# m7GpppX diphosphatase (DCPS) in Sus scrofa

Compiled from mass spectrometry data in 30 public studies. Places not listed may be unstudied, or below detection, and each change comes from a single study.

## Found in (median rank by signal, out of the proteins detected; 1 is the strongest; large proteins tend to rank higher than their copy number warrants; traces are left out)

* peripheral blood mononuclear cells  #490 of 2800 (1 study)
* endometrium  #670 of 5100 (1 study)
* pancreatic ductal organoids  #970 of 8300 (1 study)
* ileum  #790 of 3300 (1 study)
* IPEC-J2 cells (Sus scrofa with Salmonella enterica)  #640 of 2100 (1 study)
* distal colon  #840 of 3200 (1 study)
* stomach pylorus  #910 of 3000 (1 study)
* airway leukocytes  #820 of 2400 (1 study)
* small intestine submucosa  #600 of 1300 (1 study)
* right ventricle  #1200 of 5000 (1 study)
* left atrium  #1300 of 5200 (1 study)
* muscle satellite cells  #920 of 2700 (1 study)
* jejunum (Sus scrofa domesticus with Porcine epidemic diarrhea virus)  #640 of 1300 (1 study)
* duodenum  #1100 of 3500 (1 study)
* lung  #1200 of 4600 (1 study)
* right atrium  #1300 of 5200 (1 study)
* IPEC-J2 cells  #850 of 2000 (1 study)
* longissimus dorsi muscle  #1300 of 5100 (1 study)
* lung  #1300 of 4200 (2 studies, 1100 to 1400)
* jejunum  #710 of 1300 (1 study)
* anterior pituitary cells  #1600 of 6400 (1 study)
* left ventricle  #1400 of 5000 (1 study)
* pancreas  #1600 of 6500 (2 studies, 1200 to 2000)
* lung lower lobe  #1200 of 3200 (1 study)
* proximal colon  #1200 of 3500 (1 study)
* stomach fundus  #1000 of 2400 (1 study)
* cecum  #1300 of 3500 (1 study)
* jejunum  #1300 of 3500 (1 study)
* heart left ventricle  #1300 of 3500 (1 study)
* WSL cells  #1300 of 3300 (2 studies, 1000 to 1600)
* liver  #1700 of 5600 (1 study)
* lung upper lobe  #1300 of 2900 (1 study)
* vocal fold  #980 of 1600 (1 study)
* pituitary gland  #2200 of 6400 (1 study)
* granulosa cells  #1800 of 3700 (2 studies, 1500 to 2100)
* artery  #1300 of 2100 (1 study)
* cerebral cortex  #2000 of 4600 (1 study)
* kidney  #1700 of 3300 (1 study)
* skeletal muscle  #1700 of 2600 (2 studies, 1300 to 2100)
* adenohypophysis  #1800 of 2600 (1 study)
* caudate nucleus  #2600 of 5100 (1 study)

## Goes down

* 6 months vs 0 months old, large-body Lijiang pigs [longissimus dorsi muscle of large-body Lijiang pigs]: 2x (n=3)
* 6 months vs 0 months old, small-body Lijiang pigs [longissimus dorsi muscle of small-body Lijiang pigs]: 1.8x (n=3)
* differentiated vs proliferating, DMD [satellite cells isolated from skeletal muscle of 3-day-old pigs and expanded in culture]: 1.5x (n=4)